Sus scrofa ATP5J (ATP synthase-coupling factor 6, mitochondrial)

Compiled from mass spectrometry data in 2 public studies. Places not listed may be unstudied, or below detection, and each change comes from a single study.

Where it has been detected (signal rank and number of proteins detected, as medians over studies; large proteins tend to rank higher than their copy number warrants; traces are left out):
• right ventricle; no. 150 of 5000 (1 study)
• left ventricle; no. 180 of 5000 (1 study)
• left atrium; no. 220 of 5200 (1 study)
• right atrium; no. 260 of 5200 (1 study)
• peripheral blood mononuclear cells; no. 1700 of 2800 (1 study)